## Heterogeneous nuclear ribonucleoprotein L-like (HNRPLL), Homo sapiens

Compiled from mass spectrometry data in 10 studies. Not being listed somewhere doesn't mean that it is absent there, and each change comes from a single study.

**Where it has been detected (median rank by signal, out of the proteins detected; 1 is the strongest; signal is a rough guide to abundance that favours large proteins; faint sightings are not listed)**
  ARPE-19 cells: rank 1400 of 8300 (1 study)
  BT-20 cells: rank 2200 of 8100 (1 study)
  retina: rank 1100 of 2100 (1 study)
  Hs 578T cells: rank 2000 of 5800 (1 study)
  craniopharyngioma: rank 2000 of 5300 (1 study)
  neutrophils: rank 1500 of 2900 (1 study)
  prefrontal cortex: rank 3100 of 8500 (1 study)
  coronary artery smooth muscle cells: rank 2200 of 4000 (1 study)
  breast tumor: rank 3400 of 6700 (1 study)
  proximal tubular epithelial cells: rank 3600 of 6400 (1 study)

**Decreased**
  day 59 duct-like organoids vs day 13 pancreatic progenitors [pancreatic cells differentiated in vitro from human embryonic stem cell line HUES8]: 1.6x (n=3)